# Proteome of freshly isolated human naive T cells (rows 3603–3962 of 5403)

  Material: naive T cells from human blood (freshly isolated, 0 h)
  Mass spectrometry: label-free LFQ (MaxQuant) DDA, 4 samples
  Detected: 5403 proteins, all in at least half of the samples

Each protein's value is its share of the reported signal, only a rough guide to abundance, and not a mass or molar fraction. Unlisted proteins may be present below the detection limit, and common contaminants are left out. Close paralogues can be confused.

3603. MRPS2, Small ribosomal subunit protein uS2m [9.3 ppm]
3604. PMF1, Polyamine-modulated factor 1 [9.3 ppm]
3605. MIA3, Transport and Golgi organization protein 1 homolog [9.3 ppm]
3606. OGFOD1, Prolyl 3-hydroxylase OGFOD1 [9.3 ppm, seen in 2 of 4]
3607. BRD1, Bromodomain-containing protein 1 [9.3 ppm]
3608. TMEM214, Transmembrane protein 214 [9.3 ppm]
3609. URM1, Ubiquitin-related modifier 1 [9.3 ppm]
3610. EVI2B, Protein EVI2B [9.3 ppm]
3611. DYNLL1, Dynein light chain 1, cytoplasmic [9.3 ppm]
3612. SGPL1, Sphingosine-1-phosphate lyase 1 [9.2 ppm]
3613. ZBTB7A, Zinc finger and BTB domain-containing protein 7A [9.2 ppm]
3614. MAD2L1, Mitotic spindle assembly checkpoint protein MAD2A [9.2 ppm, seen in 3 of 4]
3615. BRPF1, Peregrin [9.2 ppm]
3616. RAB11FIP1, Rab11 family-interacting protein 1 [9.2 ppm]
3617. GMEB1, Glucocorticoid modulatory element-binding protein 1 [9.2 ppm]
3618. STUB1, E3 ubiquitin-protein ligase CHIP [9.2 ppm]
3619. SLC7A5, Large neutral amino acids transporter small subunit 1 [9.2 ppm]
3620. FXR2, RNA-binding protein FXR2 [9.2 ppm]
3621. PSMG2, Proteasome assembly chaperone 2 [9.2 ppm]
3622. SEC24A, Protein transport protein Sec24A [9.2 ppm]
3623. TBC1D22A, TBC1 domain family member 22A [9.1 ppm]
3624. MCUR1, Mitochondrial calcium uniporter regulator 1 [9.1 ppm]
3625. PPP4R3B, Serine/threonine-protein phosphatase 4 regulatory subunit 3B [9.1 ppm, seen in 3 of 4]
3626. H2BC26, Histone H2B type 3-B [9.1 ppm]
3627. NFKBIB, NF-kappa-B inhibitor beta [9.1 ppm]
3628. CD55, Complement decay-accelerating factor [9.1 ppm]
3629. MCRIP1, Mapk-regulated corepressor-interacting protein 1 [9.1 ppm]
3630. NDUFB2, NADH dehydrogenase [ubiquinone] 1 beta subcomplex subunit 2, mitochondrial [9.1 ppm]
3631. SS18, Protein SSXT [9.1 ppm]
3632. SMG6, Telomerase-binding protein EST1A [9.1 ppm, seen in 3 of 4]
3633. ASF1A, Histone chaperone ASF1A [9.1 ppm]
3634. ARFIP1, Arfaptin-1 [9.1 ppm]
3635. CISD3, CDGSH iron-sulfur domain-containing protein 3, mitochondrial [9.1 ppm]
3636. UQCC2, Ubiquinol-cytochrome c reductase complex assembly factor 2 [9 ppm]
3637. ZNF740, Zinc finger protein 740 [9 ppm]
3638. ESF1, ESF1 homolog [9 ppm]
3639. ATF7IP, Activating transcription factor 7-interacting protein 1 [9 ppm]
3640. CTSZ, Cathepsin Z [9 ppm]
3641. DDX52, Probable ATP-dependent RNA helicase DDX52 [9 ppm]
3642. PRXL2B, Prostamide/prostaglandin F synthase [9 ppm]
3643. MSH3, DNA mismatch repair protein Msh3 [9 ppm]
3644. CPN2, Carboxypeptidase N subunit 2 [9 ppm, seen in 3 of 4]
3645. CWF19L2, CWF19-like protein 2 [9 ppm]
3646. GGACT, Gamma-glutamylaminecyclotransferase [9 ppm]
3647. PNPLA6, Patatin-like phospholipase domain-containing protein 6 [9 ppm]
3648. ILVBL, 2-hydroxyacyl-CoA lyase 2 [9 ppm]
3649. HEXIM1, Protein HEXIM1 [9 ppm]
3650. MRPL16, Large ribosomal subunit protein uL16m [8.9 ppm]
3651. GGA3, ADP-ribosylation factor-binding protein GGA3 [8.9 ppm]
3652. LYRM7, Complex III assembly factor LYRM7 [8.9 ppm, seen in 3 of 4]
3653. CEP170, Centrosomal protein of 170 kDa [8.9 ppm]
3654. UBFD1, Ubiquitin domain-containing protein UBFD1 [8.9 ppm]
3655. PPOX, Protoporphyrinogen oxidase [8.9 ppm, seen in 3 of 4]
3656. ATG12, Ubiquitin-like protein ATG12 [8.9 ppm]
3657. EHMT1, Histone-lysine N-methyltransferase EHMT1 [8.9 ppm]
3658. MICOS13, MICOS complex subunit MIC13 [8.9 ppm]
3659. GTPBP6, Putative GTP-binding protein 6 [8.9 ppm]
3660. ACSS2, Acetyl-coenzyme A synthetase, cytoplasmic [8.9 ppm]
3661. FAM32A, Protein FAM32A [8.9 ppm]
3662. GSTT1, Glutathione S-transferase theta-1 [8.9 ppm]
3663. MRPS6, Small ribosomal subunit protein bS6m [8.9 ppm]
3664. TBC1D23, TBC1 domain family member 23 [8.8 ppm]
3665. CHCHD6, MICOS complex subunit MIC25 [8.8 ppm]
3666. ATG7, Ubiquitin-like modifier-activating enzyme ATG7 [8.8 ppm]
3667. ATG16L1, Autophagy-related protein 16-1 [8.8 ppm]
3668. BAK1, Bcl-2 homologous antagonist/killer [8.8 ppm]
3669. PTGR3, Prostaglandin reductase 3 [8.8 ppm]
3670. MACROD1, ADP-ribose glycohydrolase MACROD1 [8.8 ppm]
3671. PITPNM2, Membrane-associated phosphatidylinositol transfer protein 2 [8.8 ppm, seen in 3 of 4]
3672. ASDURF, ASNSD1 upstream open reading frame protein [8.8 ppm]
3673. DNAJC19, Mitochondrial import inner membrane translocase subunit TIM14 [8.7 ppm]
3674. AARSD1, Alanyl-tRNA editing protein Aarsd1 [8.7 ppm]
3675. PPP1R14B, Protein phosphatase 1 regulatory subunit 14B [8.7 ppm]
3676. PRKAG2, 5'-AMP-activated protein kinase subunit gamma-2 [8.7 ppm]
3677. LRCH1, Leucine-rich repeat and calponin homology domain-containing protein 1 [8.7 ppm]
3678. VPS36, Vacuolar protein-sorting-associated protein 36 [8.7 ppm, seen in 3 of 4]
3679. EXOC5, Exocyst complex component 5 [8.7 ppm]
3680. PHF23, PHD finger protein 23 [8.7 ppm]
3681. PPTC7, Protein phosphatase PTC7 homolog [8.7 ppm]
3682. ZHX2, Zinc fingers and homeoboxes protein 2 [8.7 ppm]
3683. TRAF2, TNF receptor-associated factor 2 [8.6 ppm]
3684. MRPS23, Small ribosomal subunit protein mS23 [8.6 ppm]
3685. TTC27, Tetratricopeptide repeat protein 27 [8.6 ppm]
3686. DSN1, Kinetochore-associated protein DSN1 homolog [8.6 ppm]
3687. CFI, Complement factor I [8.6 ppm, seen in 3 of 4]
3688. TPK1, Thiamine pyrophosphokinase 1 [8.6 ppm]
3689. VPS53, Vacuolar protein sorting-associated protein 53 homolog [8.6 ppm]
3690. RSBN1L, Lysine-specific demethylase RSBN1L [8.6 ppm]
3691. INTS10, Integrator complex subunit 10 [8.6 ppm]
3692. ORC5, Origin recognition complex subunit 5 [8.6 ppm]
3693. ADARB1, Double-stranded RNA-specific editase 1 [8.5 ppm, seen in 3 of 4]
3694. TASOR2, Protein TASOR 2 [8.5 ppm]
3695. SLC25A4, ADP/ATP translocase 1 [8.5 ppm]
3696. EZH1, Histone-lysine N-methyltransferase EZH1 [8.5 ppm]
3697. MTHFSD, Methenyltetrahydrofolate synthase domain-containing protein [8.5 ppm]
3698. TIMM29, Mitochondrial import inner membrane translocase subunit Tim29 [8.5 ppm]
3699. RGPD3, RanBP2-like and GRIP domain-containing protein 3 [8.5 ppm, seen in 3 of 4]
3700. C4BPB, C4b-binding protein beta chain [8.5 ppm, seen in 3 of 4]
3701. TBL2, Transducin beta-like protein 2 [8.5 ppm]
3702. POLD1, DNA polymerase delta catalytic subunit [8.4 ppm]
3703. ELP4, Elongator complex protein 4 [8.4 ppm]
3704. PEX19/DCAF8, Peroxisomal biogenesis factor 19 [8.4 ppm]
3705. SIRT3, NAD-dependent protein deacetylase sirtuin-3, mitochondrial [8.4 ppm]
3706. NKAP, NF-kappa-B-activating protein [8.4 ppm]
3707. MRPS35, Small ribosomal subunit protein mS35 [8.4 ppm]
3708. GADD45GIP1, Large ribosomal subunit protein mL64 [8.4 ppm]
3709. ZBTB7B, Zinc finger and BTB domain-containing protein 7B [8.4 ppm]
3710. KRAS, GTPase KRas [8.4 ppm]
3711. CYTH4, Cytohesin-4 [8.4 ppm]
3712. RWDD1, RWD domain-containing protein 1 [8.3 ppm]
3713. KDM3A, Lysine-specific demethylase 3A [8.3 ppm]
3714. EPB41L2, Band 4.1-like protein 2 [8.3 ppm]
3715. RSRC1, Serine/Arginine-related protein 53 [8.3 ppm]
3716. RCN2, Reticulocalbin-2 [8.3 ppm]
3717. HMG20A, High mobility group protein 20A [8.3 ppm]
3718. RABGGTB, Geranylgeranyl transferase type-2 subunit beta [8.3 ppm]
3719. RP2, Protein XRP2 [8.3 ppm]
3720. ACSL4, Long-chain-fatty-acid--CoA ligase 4 [8.3 ppm]
3721. TBC1D10B, TBC1 domain family member 10B [8.3 ppm]
3722. WASH3P/WASH2P/WASHC1, Putative WAS protein family homolog 3 [8.3 ppm]
3723. WDR48, WD repeat-containing protein 48 [8.2 ppm]
3724. POLR1F, DNA-directed RNA polymerase I subunit RPA43 [8.2 ppm]
3725. RASA1, Ras GTPase-activating protein 1 [8.2 ppm]
3726. ABHD11, sn-1-specific diacylglycerol lipase ABHD11 [8.2 ppm]
3727. RPP40, Ribonuclease P protein subunit p40 [8.2 ppm, seen in 3 of 4]
3728. APOL3, Apolipoprotein L3 [8.2 ppm]
3729. RPS6KA4, Ribosomal protein S6 kinase alpha-4 [8.2 ppm, seen in 3 of 4]
3730. CD37, Leukocyte antigen CD37 [8.2 ppm]
3731. TRAPPC2L, Trafficking protein particle complex subunit 2-like protein [8.2 ppm]
3732. MAP3K4, Mitogen-activated protein kinase kinase kinase 4 [8.2 ppm]
3733. ASCC2, Activating signal cointegrator 1 complex subunit 2 [8.2 ppm]
3734. L2HGDH, L-2-hydroxyglutarate dehydrogenase, mitochondrial [8.2 ppm]
3735. SUZ12, Polycomb protein SUZ12 [8.2 ppm]
3736. LPP, Lipoma-preferred partner [8.2 ppm]
3737. CLPB, Mitochondrial disaggregase [8.2 ppm]
3738. NLRX1, NLR family member X1 [8.2 ppm]
3739. KCMF1, E3 ubiquitin-protein ligase KCMF1 [8.2 ppm]
3740. CD14, Monocyte differentiation antigen CD14 [8.1 ppm, seen in 3 of 4]
3741. PDXP, Chronophin [8.1 ppm]
3742. TXLNA, Alpha-taxilin [8.1 ppm]
3743. ZW10, Centromere/kinetochore protein zw10 homolog [8.1 ppm]
3744. DNTTIP1, Deoxynucleotidyltransferase terminal-interacting protein 1 [8.1 ppm]
3745. FCHSD1, F-BAR and double SH3 domains protein 1 [8.1 ppm]
3746. MAIP1, m-AAA protease-interacting protein 1, mitochondrial [8.1 ppm]
3747. PNISR, Arginine/serine-rich protein PNISR [8.1 ppm]
3748. TUBB4A, Tubulin beta-4A chain [8.1 ppm]
3749. INIP, SOSS complex subunit C [8.1 ppm]
3750. ELP3, Elongator complex protein 3 [8.1 ppm]
3751. ATG4B, Cysteine protease ATG4B [8 ppm]
3752. EEIG1, Early estrogen-induced gene 1 protein [8 ppm, seen in 3 of 4]
3753. TRAPPC5, Trafficking protein particle complex subunit 5 [8 ppm]
3754. SLC2A3/SLC2A14, Solute carrier family 2, facilitated glucose transporter member 3 [8 ppm]
3755. MKRN2, E3 ubiquitin-protein ligase makorin-2 [8 ppm]
3756. UTP25, U3 small nucleolar RNA-associated protein 25 homolog [8 ppm]
3757. SORBS3, Vinexin [8 ppm]
3758. FYCO1, FYVE and coiled-coil domain-containing protein 1 [8 ppm, seen in 3 of 4]
3759. POLR2M, DNA-directed RNA polymerase II subunit GRINL1A [8 ppm]
3760. SPRYD4, SPRY domain-containing protein 4 [8 ppm]
3761. CHMP6, Charged multivesicular body protein 6 [8 ppm]
3762. NYNRIN, Protein NYNRIN [8 ppm, seen in 3 of 4]
3763. COMMD4, COMM domain-containing protein 4 [8 ppm]
3764. NFRKB, Nuclear factor related to kappa-B-binding protein [8 ppm]
3765. RABEP2, Rab GTPase-binding effector protein 2 [7.9 ppm]
3766. MRPL48, Large ribosomal subunit protein mL48 [7.9 ppm]
3767. RRBP1, Ribosome-binding protein 1 [7.9 ppm]
3768. PEX3, Peroxisomal biogenesis factor 3 [7.9 ppm, seen in 3 of 4]
3769. HSPA13, Heat shock 70 kDa protein 13 [7.9 ppm, seen in 3 of 4]
3770. IVNS1ABP, Influenza virus NS1A-binding protein [7.9 ppm]
3771. DCAKD, Dephospho-CoA kinase domain-containing protein [7.9 ppm]
3772. GIGYF2, GRB10-interacting GYF protein 2 [7.9 ppm]
3773. CDK6, Cyclin-dependent kinase 6 [7.9 ppm]
3774. MRPS10, Small ribosomal subunit protein uS10m [7.9 ppm, seen in 3 of 4]
3775. GCLM, Glutamate--cysteine ligase regulatory subunit [7.9 ppm]
3776. ACSF2, Medium-chain acyl-CoA ligase ACSF2, mitochondrial [7.9 ppm]
3777. DHRS1, Dehydrogenase/reductase SDR family member 1 [7.9 ppm]
3778. STRN4, Striatin-4 [7.9 ppm]
3779. IGKV2-28/IGKV2D-28/IGKV2-40/…, Immunoglobulin kappa variable 2-28 [7.9 ppm, seen in 3 of 4]
3780. POLR1E, DNA-directed RNA polymerase I subunit RPA49 [7.8 ppm]
3781. UBA52/UBB, Ubiquitin-ribosomal protein eL40 fusion protein [7.8 ppm]
3782. CHD1L, Chromodomain-helicase-DNA-binding protein 1-like [7.8 ppm]
3783. C1orf174, UPF0688 protein C1orf174 [7.8 ppm]
3784. MED14, Mediator of RNA polymerase II transcription subunit 14 [7.8 ppm]
3785. SCYL2, SCY1-like protein 2 [7.8 ppm]
3786. SCFD2, Sec1 family domain-containing protein 2 [7.8 ppm]
3787. POLDIP2, Polymerase delta-interacting protein 2 [7.8 ppm]
3788. EIF4E2, Eukaryotic translation initiation factor 4E type 2 [7.8 ppm, seen in 3 of 4]
3789. MRPL41, Large ribosomal subunit protein mL41 [7.8 ppm]
3790. NDUFC1, NADH dehydrogenase [ubiquinone] 1 subunit C1, mitochondrial [7.8 ppm]
3791. PEX11B, Peroxisomal membrane protein 11B [7.7 ppm]
3792. MCFD2, Multiple coagulation factor deficiency protein 2 [7.7 ppm]
3793. ALG10/ALG10B, Dol-P-Glc:Glc(2)Man(9)GlcNAc(2)-PP-Dol alpha-1,2-glucosyltransferase [7.7 ppm]
3794. CRIPT, Cysteine-rich PDZ-binding protein [7.7 ppm, seen in 3 of 4]
3795. SYNJ2BP, Synaptojanin-2-binding protein [7.7 ppm]
3796. MRPL2, Large ribosomal subunit protein uL2m [7.7 ppm]
3797. ICAM2, Intercellular adhesion molecule 2 [7.7 ppm]
3798. SZRD1, SUZ RNA-binding domain-containing [7.7 ppm]
3799. TM9SF4, Transmembrane 9 superfamily member 4 [7.7 ppm, seen in 3 of 4]
3800. TIMM10B, Mitochondrial import inner membrane translocase subunit Tim10 B [7.7 ppm]
3801. TRAPPC8, Trafficking protein particle complex subunit 8 [7.7 ppm]
3802. PPP2R1B, Serine/threonine-protein phosphatase 2A 65 kDa regulatory subunit A beta isoform [7.7 ppm, seen in 3 of 4]
3803. MXRA7, Matrix-remodeling-associated protein 7 [7.6 ppm, seen in 3 of 4]
3804. POLR3B, DNA-directed RNA polymerase III subunit RPC2 [7.6 ppm]
3805. CEP164, Centrosomal protein of 164 kDa [7.6 ppm, seen in 3 of 4]
3806. UFSP2, Ufm1-specific protease 2 [7.6 ppm]
3807. GTPBP3, 5-taurinomethyluridine-[tRNA] synthase subunit GTPB3, mitochondrial [7.6 ppm]
3808. INTS6, Integrator complex subunit 6 [7.6 ppm]
3809. PSTPIP2, Proline-serine-threonine phosphatase-interacting protein 2 [7.6 ppm]
3810. AKT2, RAC-beta serine/threonine-protein kinase [7.6 ppm]
3811. POU2F1, POU domain, class 2, transcription factor 1 [7.6 ppm]
3812. PCBD2, Pterin-4-alpha-carbinolamine dehydratase 2 [7.6 ppm]
3813. GSKIP, GSK3B-interacting protein [7.6 ppm]
3814. H1-1, Histone H1.1 [7.6 ppm]
3815. ANGEL2, Protein angel homolog 2 [7.5 ppm, seen in 3 of 4]
3816. PTRHD1, Putative peptidyl-tRNA hydrolase PTRHD1 [7.5 ppm]
3817. PYCR3, Pyrroline-5-carboxylate reductase 3 [7.5 ppm, seen in 3 of 4]
3818. TRIM4, E3 ubiquitin-protein ligase TRIM4 [7.5 ppm]
3819. NUDT2, Bis(5'-nucleosyl)-tetraphosphatase [asymmetrical] [7.5 ppm]
3820. SENP1, Sentrin-specific protease 1 [7.5 ppm]
3821. UBE2R2, Ubiquitin-conjugating enzyme E2 R2 [7.5 ppm, seen in 3 of 4]
3822. CEP57, Centrosomal protein of 57 kDa [7.5 ppm]
3823. MRPL18, Large ribosomal subunit protein uL18m [7.5 ppm]
3824. CCDC59, Thyroid transcription factor 1-associated protein 26 [7.5 ppm]
3825. AASS, Alpha-aminoadipic semialdehyde synthase, mitochondrial [7.5 ppm]
3826. KLF13, Krueppel-like factor 13 [7.5 ppm]
3827. C5orf22, UPF0489 protein C5orf22 [7.4 ppm]
3828. RBMS1, RNA-binding motif, single-stranded-interacting protein 1 [7.4 ppm]
3829. NPEPL1, Probable aminopeptidase NPEPL1 [7.4 ppm]
3830. THTPA, Thiamine-triphosphatase [7.4 ppm]
3831. TRUB1, Pseudouridylate synthase TRUB1 [7.4 ppm]
3832. TMCO1, Calcium load-activated calcium channel [7.4 ppm]
3833. TRAFD1, TRAF-type zinc finger domain-containing protein 1 [7.4 ppm]
3834. COG7, Conserved oligomeric Golgi complex subunit 7 [7.4 ppm]
3835. SYNJ1, Synaptojanin-1 [7.4 ppm]
3836. ITPRIP, Inositol 1,4,5-trisphosphate receptor-interacting protein [7.4 ppm]
3837. RB1, Retinoblastoma-associated protein [7.4 ppm, seen in 3 of 4]
3838. CLASP1, CLIP-associating protein 1 [7.4 ppm]
3839. PSMG1, Proteasome assembly chaperone 1 [7.3 ppm]
3840. APOC4, Apolipoprotein C-IV [7.3 ppm, seen in 3 of 4]
3841. ECHDC2, Enoyl-CoA hydratase domain-containing protein 2, mitochondrial [7.3 ppm, seen in 3 of 4]
3842. ODF2, Outer dense fiber protein 2 [7.3 ppm]
3843. ZBTB11, Zinc finger and BTB domain-containing protein 11 [7.3 ppm]
3844. ZNF326, DBIRD complex subunit ZNF326 [7.3 ppm, seen in 3 of 4]
3845. RNF7, RING-box protein 2 [7.3 ppm, seen in 3 of 4]
3846. RAPGEF1, Rap guanine nucleotide exchange factor 1 [7.3 ppm]
3847. JAGN1, Protein jagunal homolog 1 [7.3 ppm]
3848. USP11, Ubiquitin carboxyl-terminal hydrolase 11 [7.2 ppm]
3849. DNAJB2, DnaJ homolog subfamily B member 2 [7.2 ppm]
3850. RFX5, DNA-binding protein RFX5 [7.2 ppm]
3851. GID8, Glucose-induced degradation protein 8 homolog [7.2 ppm]
3852. ANAPC4, Anaphase-promoting complex subunit 4 [7.2 ppm]
3853. E2F4, Transcription factor E2F4 [7.2 ppm, seen in 3 of 4]
3854. PTPRA, Receptor-type tyrosine-protein phosphatase alpha [7.2 ppm]
3855. RACGAP1, Rac GTPase-activating protein 1 [7.2 ppm]
3856. RABGEF1, Rab5 GDP/GTP exchange factor [7.2 ppm]
3857. XPO6, Exportin-6 [7.2 ppm, seen in 3 of 4]
3858. STX17, Syntaxin-17 [7.2 ppm]
3859. TBC1D10A, TBC1 domain family member 10A [7.2 ppm]
3860. DTNBP1, Dysbindin [7.2 ppm]
3861. SMAP1, Stromal membrane-associated protein 1 [7.1 ppm]
3862. PRKRIP1, PRKR-interacting protein 1 [7.1 ppm]
3863. LXN, Latexin [7.1 ppm]
3864. TLK1, Serine/threonine-protein kinase tousled-like 1 [7.1 ppm]
3865. KLC4, Kinesin light chain 4 [7.1 ppm]
3866. CKAP4, Cytoskeleton-associated protein 4 [7.1 ppm]
3867. GPX3, Glutathione peroxidase 3 [7.1 ppm, seen in 3 of 4]
3868. ZBTB4, Zinc finger and BTB domain-containing protein 4 [7.1 ppm, seen in 3 of 4]
3869. MTMR6, Phosphatidylinositol-3,5-bisphosphate 3-phosphatase MTMR6 [7.1 ppm]
3870. EFHD1, EF-hand domain-containing protein D1 [7.1 ppm]
3871. SELPLG, P-selectin glycoprotein ligand 1 [7.1 ppm]
3872. SMYD1, Histone-lysine N-methyltransferase SMYD1 [7.1 ppm, seen in 3 of 4]
3873. ACOX3, Peroxisomal acyl-coenzyme A oxidase 3 [7.1 ppm]
3874. MRPL10, Large ribosomal subunit protein uL10m [7.1 ppm, seen in 3 of 4]
3875. MORC2, ATPase MORC2 [7.1 ppm]
3876. SNAP29, Synaptosomal-associated protein 29 [7 ppm]
3877. LGALS8, Galectin-8 [7 ppm]
3878. EPM2AIP1, EPM2A-interacting protein 1 [7 ppm]
3879. LEMD3, Inner nuclear membrane protein Man1 [7 ppm, seen in 3 of 4]
3880. FETUB, Fetuin-B [7 ppm, seen in 3 of 4]
3881. TPM1, Tropomyosin alpha-1 chain [7 ppm, seen in 3 of 4]
3882. TAF1, Transcription initiation factor TFIID subunit 1 [7 ppm]
3883. DHCR7, 7-dehydrocholesterol reductase [7 ppm]
3884. PKP1, Plakophilin-1 [7 ppm, seen in 3 of 4]
3885. UBL4A, Ubiquitin-like protein 4A [7 ppm]
3886. WDR59, GATOR2 complex protein WDR59 [7 ppm]
3887. MPLKIP, M-phase-specific PLK1-interacting protein [7 ppm]
3888. EPN1, Epsin-1 [7 ppm]
3889. INTS11, Integrator complex subunit 11 [7 ppm]
3890. ADO, 2-aminoethanethiol dioxygenase [7 ppm]
3891. MT-ATP8, ATP synthase F(0) complex subunit 8 [6.9 ppm]
3892. LLGL1, Lethal(2) giant larvae protein homolog 1 [6.9 ppm]
3893. ZNF622, Cytoplasmic 60S subunit biogenesis factor ZNF622 [6.9 ppm]
3894. NADSYN1, Glutamine-dependent NAD(+) synthetase [6.9 ppm]
3895. RAB2B, Ras-related protein Rab-2B [6.9 ppm]
3896. MLLT6, Protein AF-17 [6.9 ppm]
3897. MPHOSPH6, M-phase phosphoprotein 6 [6.9 ppm, seen in 3 of 4]
3898. PTPRE, Receptor-type tyrosine-protein phosphatase epsilon [6.9 ppm]
3899. KIN, DNA/RNA-binding protein KIN17 [6.9 ppm]
3900. MCM7, DNA replication licensing factor MCM7 [6.9 ppm]
3901. PIP5K1C, Phosphatidylinositol 4-phosphate 5-kinase type-1 gamma [6.8 ppm, seen in 3 of 4]
3902. GTF2A1, Transcription initiation factor IIA subunit 1 [6.8 ppm, seen in 3 of 4]
3903. CLPTM1L, Lipid scramblase CLPTM1L [6.8 ppm, seen in 3 of 4]
3904. HYPK, Huntingtin-interacting protein K [6.8 ppm]
3905. TSC2, Tuberin [6.8 ppm, seen in 3 of 4]
3906. ORC2, Origin recognition complex subunit 2 [6.8 ppm]
3907. NCOA7, Nuclear receptor coactivator 7 [6.8 ppm]
3908. RFLNB, Refilin-B [6.8 ppm]
3909. FNDC3A, Fibronectin type-III domain-containing protein 3A [6.8 ppm, seen in 3 of 4]
3910. STAM2, Signal transducing adapter molecule 2 [6.8 ppm, seen in 3 of 4]
3911. CABIN1, Calcineurin-binding protein cabin-1 [6.8 ppm, seen in 3 of 4]
3912. HECTD4, Probable E3 ubiquitin-protein ligase HECTD4 [6.8 ppm]
3913. SPART, Spartin [6.8 ppm]
3914. GHDC, GH3 domain-containing protein [6.7 ppm]
3915. RGCC, Regulator of cell cycle RGCC [6.7 ppm]
3916. RAB39B, Ras-related protein Rab-39B [6.7 ppm]
3917. METTL6, Methyltransferase 6, tRNA N3-cytidine [6.7 ppm, seen in 3 of 4]
3918. ARL2, ADP-ribosylation factor-like protein 2 [6.7 ppm]
3919. SERPINA6, Corticosteroid-binding globulin [6.7 ppm, seen in 3 of 4]
3920. TXNDC9, Thioredoxin domain-containing protein 9 [6.7 ppm]
3921. BAG1, BAG family molecular chaperone regulator 1 [6.7 ppm]
3922. STX7, Syntaxin-7 [6.7 ppm]
3923. HSF1, Heat shock factor protein 1 [6.7 ppm]
3924. MBD3, Methyl-CpG-binding domain protein 3 [6.7 ppm]
3925. MT-CO3, Cytochrome c oxidase subunit 3 [6.7 ppm]
3926. CCDC91, Coiled-coil domain-containing protein 91 [6.7 ppm]
3927. SLC12A6, Solute carrier family 12 member 6 [6.7 ppm]
3928. AAMDC, Mth938 domain-containing protein [6.7 ppm]
3929. COMMD7, COMM domain-containing protein 7 [6.7 ppm, seen in 3 of 4]
3930. VTI1B, Vesicle transport through interaction with t-SNAREs homolog 1B [6.7 ppm]
3931. CDK11A, Cyclin-dependent kinase 11A [6.7 ppm, seen in 3 of 4]
3932. TOMM5, Mitochondrial import receptor subunit TOM5 homolog [6.7 ppm]
3933. CDK5, Cyclin-dependent kinase 5 [6.7 ppm]
3934. N4BP1, NEDD4-binding protein 1 [6.7 ppm]
3935. ITGB7, Integrin beta-7 [6.7 ppm]
3936. FPGT, Fucose-1-phosphate guanylyltransferase [6.7 ppm]
3937. L3MBTL3, Lethal(3)malignant brain tumor-like protein 3 [6.7 ppm]
3938. SCML4, Sex comb on midleg-like protein 4 [6.6 ppm]
3939. INPP5K, Inositol polyphosphate 5-phosphatase K [6.6 ppm]
3940. RTN4IP1, NAD(P)H oxidoreductase RTN4IP1, mitochondrial [6.6 ppm]
3941. MAPKAPK3, MAP kinase-activated protein kinase 3 [6.6 ppm]
3942. LMF2, Lipase maturation factor 2 [6.6 ppm]
3943. ING5, Inhibitor of growth protein 5 [6.6 ppm]
3944. FAM76B, Protein FAM76B [6.6 ppm]
3945. GOSR1, Golgi SNAP receptor complex member 1 [6.6 ppm, seen in 3 of 4]
3946. CD74, HLA class II histocompatibility antigen gamma chain [6.6 ppm]
3947. TRAPPC12, Trafficking protein particle complex subunit 12 [6.6 ppm]
3948. GIMAP2, GTPase IMAP family member 2 [6.6 ppm]
3949. RNF214, RING finger protein 214 [6.6 ppm]
3950. AGFG2, Arf-GAP domain and FG repeat-containing protein 2 [6.5 ppm]
3951. CEP120, Centrosomal protein of 120 kDa [6.5 ppm]
3952. LGALS3, Galectin-3 [6.5 ppm]
3953. PDRG1, p53 and DNA damage-regulated protein 1 [6.5 ppm]
3954. DNLZ, DNL-type zinc finger protein [6.5 ppm]
3955. PLTP, Phospholipid transfer protein [6.5 ppm, seen in 3 of 4]
3956. USP8, Ubiquitin carboxyl-terminal hydrolase 8 [6.5 ppm]
3957. FBXW2, F-box/WD repeat-containing protein 2 [6.5 ppm]
3958. SEC24D, Protein transport protein Sec24D [6.5 ppm]
3959. VPS72, Vacuolar protein sorting-associated protein 72 homolog [6.5 ppm]
3960. NEPRO, Nucleolus and neural progenitor protein [6.5 ppm, seen in 3 of 4]
3961. MLH1, DNA mismatch repair protein Mlh1 [6.5 ppm]
3962. ELOA, Elongin-A [6.4 ppm]